# Trypanosoma cruzi PFU domain-containing protein (TCDM_07237)

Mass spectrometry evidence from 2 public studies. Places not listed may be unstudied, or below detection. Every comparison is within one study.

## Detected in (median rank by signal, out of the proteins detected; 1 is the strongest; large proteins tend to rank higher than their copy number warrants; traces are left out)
- cultured cells — #1800 of 3400 (2 studies, 1600 to 2000)

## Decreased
- metacyclic trypomastigotes vs epimastigotes, in Trypanosoma cruzi Sylvio X10 metacyclic trypomastigotes purified from culture vs Trypanosoma cruzi Sylvio X10 epimastigotes from axenic culture: 1.6× (n=4)
- amastigotes vs epimastigotes, in Trypanosoma cruzi Sylvio X10 amastigotes purified from infected H9-C2 cardiomyocyte cultures vs Trypanosoma cruzi Sylvio X10 epimastigotes from axenic culture: 1.9× (n=4)
- cell-derived trypomastigotes vs epimastigotes, in Trypanosoma cruzi Sylvio X10 cell culture-derived trypomastigotes from infected H9-C2 cardiomyocyte cultures vs Trypanosoma cruzi Sylvio X10 epimastigotes from axenic culture: 1.9× (n=4)